Glycyltyrosine

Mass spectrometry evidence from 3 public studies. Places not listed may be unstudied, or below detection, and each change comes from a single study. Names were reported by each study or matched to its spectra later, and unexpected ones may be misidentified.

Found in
* scalp (Homo sapiens) [1 study]
* blood serum (Homo sapiens) [1 study]
* liver (Homo sapiens) [1 study]